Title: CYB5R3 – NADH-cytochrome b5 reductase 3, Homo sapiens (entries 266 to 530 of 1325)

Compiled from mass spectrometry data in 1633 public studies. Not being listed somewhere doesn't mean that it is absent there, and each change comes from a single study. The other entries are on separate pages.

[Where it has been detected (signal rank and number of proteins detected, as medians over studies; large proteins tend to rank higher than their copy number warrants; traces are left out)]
- mesenchymal stem cells; no. 380 of 4800 (4 studies, 36 to 760)
- KM12C cells; no. 460 of 6800 (1 study)
- skin tumor; no. 330 of 3500 (2 studies, 320 to 340)
- MRC-5 cells; no. 280 of 2400 (2 studies, 160 to 390)
- carotid artery; no. 200 of 1300 (2 studies)
- adrenal medulla; no. 280 of 2400 (1 study)
- cholangiocytes; no. 490 of 7500 (1 study)
- colorectal tumor; no. 360 of 4000 (5 studies, 310 to 470)
- skin; no. 310 of 2900 (13 studies, middle half 200 to 500)
- cardiac organoids; no. 420 of 5200 (2 studies, 330 to 500)
- infected red blood cells (Plasmodium falciparum with Homo sapiens); no. 250 of 1900 (1 study)
- placental villi; no. 330 of 3200 (1 study)
- HMy2.C1R cells; no. 510 of 7700 (1 study)
- bone marrow stromal stem cells; no. 360 of 3700 (1 study)
- jejunal mucosa; no. 470 of 6400 (1 study)
- jejunal enterocytes; no. 460 of 6200 (1 study)
- CD34+ bone marrow cells; no. 380 of 4100 (1 study)
- Huh7 cells; no. 500 of 7200 (11 studies, middle half 240 to 630)
- OV81.2 cells; no. 500 of 7200 (1 study)
- pluripotent stem cells; no. 450 of 5600 (1 study)
- brain microvascular endothelial cells; no. 420 of 4900 (5 studies, 390 to 460)
- dental pulp stem cells; no. 400 of 4400 (1 study)
- cortical plate; no. 300 of 2600 (1 study)
- IGROV1 cells; no. 430 of 5200 (1 study)
- soleus muscle; no. 410 of 4700 (2 studies, 290 to 530)
- dentate gyrus; no. 420 of 4900 (1 study)
- placental villi (Homo sapiens with Zika virus); no. 340 of 3200 (1 study)
- NUGC-4 cells; no. 290 of 2300 (1 study)
- UPMM2 cells; no. 330 of 3000 (1 study)
- mesangial cells; no. 500 of 6800 (1 study)
- CaOV3 cells; no. 430 of 5000 (1 study)
- lung; no. 350 of 3200 (10 studies, middle half 260 to 440)
- glioblastoma tumor; no. 340 of 3100 (1 study)
- alveolar type 2 epithelial cells; no. 310 of 2600 (1 study)
- peripheral blood leukemia cells; no. 460 of 5600 (3 studies, 430 to 470)
- LS180 cells; no. 640 of 11000 (1 study)
- HEK293 cells; no. 470 of 5700 (50 studies, middle half 340 to 680)
- BxPC-3 cells; no. 360 of 3300 (3 studies, 350 to 1100)
- C3A cells; no. 360 of 3400 (1 study)
- double-positive cells; no. 470 of 5800 (1 study)
- UPMM3 cells; no. 350 of 3200 (1 study)
- pancreatic tumor; no. 440 of 5100 (4 studies, 310 to 730)
- PeTa cells; no. 380 of 3700 (1 study)
- mature scar; no. 230 of 1400 (1 study)
- kidney; no. 330 of 2700 (10 studies, middle half 240 to 400)
- SK-N-BE(2) cells; no. 510 of 6600 (2 studies, 450 to 560)
- Ewing sarcoma cells; no. 540 of 7300 (1 study)
- SK-N-BE(2)-C cells; no. 430 of 4700 (1 study)
- HFF-1 cells (Homo sapiens with Monkeypox virus); no. 350 of 3000 (1 study)
- fibroblastic foci; no. 280 of 2000 (2 studies, 190 to 370)
- glomerulus; no. 260 of 1600 (6 studies, 220 to 430)
- DU145 cells; no. 500 of 6200 (2 studies, 370 to 630)
- lens; no. 190 of 880 (2 studies)
- umbilical vein endothelial cells; no. 410 of 4100 (6 studies, 140 to 980)
- Caco-2 cells; no. 440 of 4900 (6 studies, 240 to 1100)
- THP-1 cells (Homo sapiens with Mycobacterium marinum); no. 350 of 3100 (1 study)
- HPNE cells; no. 450 of 4900 (1 study)
- entorhinal cortex; no. 440 of 4800 (1 study)
- gastric tumor tissue immune cells; no. 260 of 1600 (1 study)
- Calu-3 cells (Homo sapiens with Severe acute respiratory syndrome coronavirus 2); no. 550 of 7400 (4 studies, 360 to 1300)
- WM239A cells; no. 540 of 7200 (1 study)
- colon submucosa/wall; no. 350 of 3000 (1 study)
- U251 cells; no. 470 of 5400 (3 studies, 440 to 610)
- skeletal muscle fibers; no. 300 of 2200 (7 studies, 110 to 630)
- cerebral organoids; no. 470 of 5400 (9 studies, middle half 400 to 930)
- N/TERT keratinocytes; no. 440 of 4700 (1 study)
- iPSC-derived cortical neurons; no. 480 of 5500 (2 studies, 320 to 640)
- PC-3 cells; no. 490 of 5800 (10 studies, middle half 350 to 570)
- ReN-derived astrocytes; no. 310 of 2300 (1 study)
- monocyte-derived macrophages; no. 410 of 3900 (10 studies, middle half 280 to 590)
- H1299 cells; no. 560 of 7300 (3 studies, 180 to 1100)
- neurons; no. 500 of 5800 (1 study)
- OMM2.5 cells; no. 380 of 3400 (1 study)
- THP-1 cells (Homo sapiens with Semliki Forest virus); no. 460 of 4900 (1 study)
- iPSC-derived microglia; no. 460 of 4800 (4 studies, 350 to 760)
- high-grade glioma; no. 390 of 3500 (2 studies, 320 to 470)
- exocrine pancreas parenchyma; no. 330 of 2500 (1 study)
- BT-20 cells; no. 520 of 6000 (2 studies, 350 to 690)
- NCI-H1975 cells; no. 500 of 5500 (2 studies, 390 to 600)
- monocytes (Homo sapiens with Zika virus); no. 360 of 2800 (1 study)
- bone marrow; no. 420 of 3800 (2 studies, 370 to 460)
- SUM159PT cells; no. 500 of 5600 (6 studies, 170 to 1100)
- MFM223 and MDA-MB-231 cells; no. 560 of 6900 (1 study)
- brain; no. 450 of 4500 (4 studies, 230 to 810)
- U2OS cells; no. 470 of 4800 (20 studies, middle half 310 to 620)
- SCC61 cells; no. 390 of 3300 (1 study)
- cerebral cortex; no. 460 of 4600 (6 studies, 120 to 1100)
- THP-1 cells; no. 450 of 4400 (20 studies, middle half 400 to 710)
- A673 cells; no. 520 of 5900 (2 studies, 390 to 650)
- HEL cells; no. 510 of 5500 (1 study)
- 2102Ep cells; no. 390 of 3200 (1 study)
- AGS cells; no. 500 of 5300 (3 studies, 250 to 1200)
- LS1034 cells; no. 610 of 7900 (1 study)
- coronary artery endothelial cells; no. 430 of 3900 (4 studies, 240 to 1800)
- A375R cells; no. 520 of 5600 (1 study)
- prostate cancer organoids; no. 590 of 7100 (1 study)
- ABC-1 cells; no. 400 of 3300 (1 study)
- substantia nigra; no. 400 of 3200 (4 studies, 150 to 540)
- SK-HEP-1 cells; no. 420 of 3600 (1 study)
- CA1 region of hippocampus; no. 510 of 5300 (1 study)
- patient-derived tumoroids; no. 570 of 6600 (1 study)
- SNU-C5 cells (Homo sapiens with Escherichia coli); no. 670 of 9100 (1 study)
- SK-MEL-2 cells; no. 570 of 6600 (1 study)
- ES-2 cells; no. 490 of 4800 (1 study)
- exocrine pancreas; no. 540 of 5800 (2 studies, 400 to 680)
- skeletal muscle; no. 330 of 2100 (17 studies, middle half 220 to 410)
- temporal cortex; no. 500 of 4800 (2 studies, 490 to 500)
- TEX cells; no. 590 of 6800 (1 study)
- teratoma; no. 420 of 3400 (1 study)
- KYSE-270 cells; no. 650 of 8300 (1 study)
- intestinal epithelial cell monolayers; no. 530 of 5500 (1 study)
- WaGa cells (Homo sapiens with Merkel cell polyomavirus); no. 470 of 4200 (1 study)
- MKN45 cells; no. 360 of 2400 (1 study)
- UPMD2 cells; no. 420 of 3200 (1 study)
- MV4-11 cells; no. 590 of 6300 (6 studies, 400 to 1000)
- gastric cancer cell lines; no. 640 of 7500 (1 study)
- dermal microvascular endothelial cells; no. 610 of 6700 (2 studies, 420 to 800)
- prostate; no. 380 of 2500 (4 studies, 180 to 950)
- 1411H cells; no. 340 of 2100 (1 study)
- iPSC-derived skeletal muscle cells; no. 260 of 1200 (1 study)
- colon mucosa; no. 460 of 3700 (4 studies, 350 to 570)
- Huh7 xenograft tumor (Homo sapiens with Mus musculus); no. 500 of 4400 (1 study)
- blood; no. 350 of 2200 (2 studies, 180 to 510)
- NCI-H838 cells; no. 420 of 3100 (1 study)
- pancreatic cancer cell lines; no. 440 of 3500 (1 study)
- rectal cancer; no. 480 of 4000 (1 study)
- colon; no. 500 of 4300 (9 studies, middle half 400 to 880)
- colorectal adenoma; no. 540 of 5200 (2 studies)
- H441 cells; no. 660 of 7600 (3 studies, 300 to 920)
- KM12SM cells; no. 620 of 6700 (1 study)
- EA.hy926 cells; no. 680 of 7900 (2 studies, 260 to 1100)
- A375 cells; no. 570 of 5600 (16 studies, middle half 440 to 1000)
- cerebellum; no. 470 of 3700 (5 studies, 220 to 870)
- cortical organoids; no. 530 of 4800 (5 studies, 240 to 640)
- liver microtissues; no. 280 of 1300 (1 study)
- MNT-1 cells; no. 580 of 5800 (2 studies, 230 to 940)
- hTERT RPE-1 cells; no. 650 of 7100 (3 studies, 540 to 710)
- pancreatic stroma; no. 350 of 2000 (1 study)
- epithelial cells; no. 410 of 2900 (1 study)
- 92-1 cells; no. 420 of 2900 (1 study)
- skin-derived mast cells; no. 500 of 4100 (1 study)
- induced neurons; no. 600 of 5900 (5 studies, 390 to 1600)
- Hs68 cells; no. 260 of 1200 (1 study)
- olfactory bulb; no. 430 of 3000 (2 studies, 300 to 560)
- oocytes; no. 340 of 1900 (1 study)
- fibroblasts (Homo sapiens with Human betaherpesvirus 5); no. 660 of 6900 (1 study)
- ventricular zone; no. 400 of 2600 (1 study)
- intermediate monocytes; no. 510 of 4100 (1 study)
- anterior lens capsule; no. 590 of 5500 (1 study)
- LN-229 cells; no. 350 of 2000 (2 studies, 230 to 480)
- KG-1 cells; no. 620 of 6000 (1 study)
- testicular peritubular cells; no. 400 of 2600 (2 studies, 290 to 520)
- Ishikawa cells; no. 590 of 5400 (2 studies, 500 to 670)
- trophoblast stem cells; no. 580 of 5200 (2 studies, 480 to 670)
- NB1 cells; no. 730 of 8300 (2 studies, 330 to 1100)
- mural thrombus; no. 340 of 1700 (1 study)
- EBC-1 cells; no. 570 of 5000 (2 studies, 320 to 820)
- SU-DIPGXIII cells; no. 410 of 2600 (1 study)
- BJ-5ta cells; no. 650 of 6400 (1 study)
- SKOV3-IP1 cells; no. 640 of 6300 (1 study)
- astrocytes; no. 510 of 4000 (3 studies, 230 to 820)
- SeAx cells; no. 480 of 3500 (1 study)
- pancreas; no. 480 of 3600 (6 studies, 280 to 2100)
- intracellular in epithelial cells (Pseudomonas aeruginosa with Homo sapiens); no. 530 of 4200 (1 study)
- glioblastoma; no. 480 of 3400 (8 studies, middle half 310 to 610)
- thyroid; no. 370 of 2100 (2 studies, 320 to 420)
- gastric tumor tissue; no. 320 of 1500 (1 study)
- RS4;11 cells; no. 620 of 5800 (1 study)
- palmar fascia; no. 100 of 160 (1 study)
- iPSC-derived podocytes; no. 480 of 3400 (1 study)
- OKF6/TERT1 cells; no. 530 of 4100 (1 study)
- MEG-01 cells; no. 710 of 7300 (2 studies, 220 to 1200)
- KG-1a cells; no. 640 of 6000 (1 study)
- RERF-LC-KJ cells; no. 480 of 3300 (1 study)
- urothelial tumoroids; no. 520 of 3800 (1 study)
- OE33 cells; no. 560 of 4600 (2 studies, 510 to 620)
- HT-29 cells; no. 710 of 7100 (6 studies, 83 to 4200)
- SK-MEL-147 cells; no. 750 of 8000 (1 study)
- chronic lymphocytic leukemia cells; no. 520 of 3800 (3 studies, 230 to 680)
- HK-2 cells; no. 570 of 4600 (2 studies, 110 to 1000)
- peripheral blood leukocytes; no. 540 of 4100 (1 study)
- HEK293T cells; no. 620 of 5300 (46 studies, middle half 490 to 970)
- SF188 cells; no. 450 of 2800 (1 study)
- A-498 cells; no. 630 of 5300 (2 studies, 570 to 680)
- Kasumi-1 cells; no. 620 of 5200 (2 studies, 580 to 650)
- fibroblasts (Homo sapiens with Murine respirovirus); no. 730 of 7300 (1 study)
- cultured breast cell line; no. 720 of 6900 (1 study)
- SK-N-BE(2) cells (Homo sapiens with Human alphaherpesvirus 3); no. 640 of 5600 (1 study)
- tumor-associated macrophages; no. 590 of 4700 (2 studies, 440 to 740)
- urinary bladder; no. 480 of 3100 (2 studies, 280 to 680)
- NT2 cells; no. 670 of 6100 (2 studies, 480 to 870)
- SNU-C5 cells; no. 770 of 8000 (1 study)
- epiretinal membrane; no. 290 of 1200 (1 study)
- endothelial cells; no. 450 of 2700 (2 studies, 340 to 560)
- hippocampus; no. 560 of 4100 (4 studies, 440 to 950)
- HD-MB03 cells; no. 570 of 4300 (2 studies, 510 to 630)
- pericytes (Homo sapiens with Human immunodeficiency virus 1 with Severe acute respiratory syndrome coronavirus 2); no. 700 of 6500 (1 study)
- THP-1 macrophages; no. 600 of 4800 (9 studies, middle half 460 to 660)
- kidney organoids; no. 540 of 3800 (2 studies, 260 to 820)
- cerebral arteries; no. 180 of 430 (1 study)
- MOLM-13 cells; no. 610 of 4800 (4 studies, 330 to 1100)
- ML-2 cells; no. 670 of 5800 (1 study)
- stem cell-derived islets; no. 600 of 4700 (1 study)
- HMC3 cells; no. 800 of 8100 (2 studies, 160 to 1400)
- epithelium overlying fibroblastic foci; no. 450 of 2500 (1 study)
- LM3 cells; no. 650 of 5300 (1 study)
- vestibular schwannoma; no. 210 of 530 (1 study)
- retina; no. 570 of 4100 (2 studies, 400 to 740)
- NCI-H2030 cells; no. 670 of 5600 (2 studies, 500 to 840)
- HL-60 cells; no. 660 of 5400 (5 studies, 410 to 950)
- retinal pigment epithelium; no. 760 of 7100 (1 study)
- A1847 cells; no. 600 of 4400 (1 study)
- iPSC-derived dopaminergic neurons; no. 850 of 8800 (1 study)
- abdominal aorta; no. 220 of 600 (1 study)
- HUVEC-CS cells; no. 700 of 5900 (1 study)
- 293T cells; no. 670 of 5400 (2 studies, 530 to 810)
- sperm; no. 530 of 3300 (8 studies, middle half 480 to 680)
- pancreatic islets; no. 630 of 4700 (3 studies, 180 to 660)
- EGI-1 cells; no. 700 of 5800 (1 study)
- HFE cells; no. 380 of 1700 (1 study)
- ileum; no. 550 of 3500 (1 study)
- breast tumor; no. 560 of 3700 (8 studies, middle half 490 to 770)
- Ewing sarcoma xenograft tumors (Homo sapiens with Mus musculus); no. 690 of 5600 (1 study)
- HEL92.1.7 cells; no. 710 of 5800 (1 study)
- H1944 cells; no. 480 of 2700 (1 study)
- Hs 578T cells; no. 700 of 5600 (2 studies, 110 to 1300)
- NB4 cells; no. 650 of 4900 (2 studies, 640 to 660)
- Huh7 cells (Homo sapiens with MERS coronavirus); no. 770 of 6900 (1 study)
- epidermis; no. 400 of 1900 (5 studies, 380 to 680)
- melanoma tumor; no. 490 of 2700 (1 study)
- intracranial artery; no. 190 of 420 (1 study)
- HCT116 cells; no. 680 of 5400 (32 studies, middle half 520 to 930)
- JSQ-3 cells; no. 530 of 3300 (1 study)
- HPAF-II cells; no. 490 of 2700 (3 studies, 470 to 920)
- Panc 10.05 cells; no. 690 of 5500 (1 study)
- blood neutrophils; no. 580 of 3800 (9 studies, middle half 470 to 730)
- maternal-fetal contact region; no. 330 of 1200 (1 study)
- HT-1080 cells; no. 670 of 5000 (5 studies, 300 to 880)
- peritoneum; no. 170 of 320 (1 study)
- CD4+ CAR-T cells; no. 680 of 5100 (1 study)
- Huh7 cells (Homo sapiens with SARS coronavirus); no. 760 of 6500 (1 study)
- OVCAR-8 cells; no. 740 of 6000 (3 studies, 650 to 930)
- pericytes (Homo sapiens with Severe acute respiratory syndrome coronavirus 2); no. 770 of 6500 (1 study)
- umbilical artery; no. 210 of 500 (1 study)
- iPSC-derived neural cells; no. 880 of 8300 (1 study)
- Burkitt lymphoma tumor; no. 670 of 4900 (1 study)
- cartilage chondrocytes; no. 540 of 3100 (1 study)
- bone marrow reticulocytes; no. 400 of 1700 (1 study)
- OECM-1 cells; no. 800 of 6700 (1 study)
- 293T cells (Homo sapiens with Severe acute respiratory syndrome coronavirus 2); no. 850 of 7600 (1 study)
- OCI-AML3 cells; no. 640 of 4300 (3 studies, 640 to 690)
- induced regulatory T cells; no. 580 of 3500 (1 study)
- anus; no. 490 of 2600 (1 study)
- esophageal epithelium; no. 490 of 2500 (1 study)
- SCaBER cells; no. 720 of 5400 (1 study)
- pancreatic neuroendocrine neoplasm; no. 820 of 7000 (1 study)
- A431 cells; no. 770 of 6200 (4 studies, 390 to 840)
- AML cells; no. 750 of 5800 (4 studies, 150 to 1500)
- appendix; no. 440 of 2000 (1 study)
- CD8+ CAR-T cells; no. 790 of 6400 (1 study)
- MCF10A cells; no. 580 of 3400 (11 studies, middle half 440 to 650)
- hESC-derived organoids; no. 840 of 7200 (1 study)
- Caco-2 cells (Homo sapiens with Severe acute respiratory syndrome coronavirus 2); no. 710 of 5100 (4 studies, 520 to 1700)
- 22Rv1 cells; no. 710 of 5100 (9 studies, middle half 620 to 980)
- kidney cortex; no. 560 of 3100 (3 studies, 340 to 670)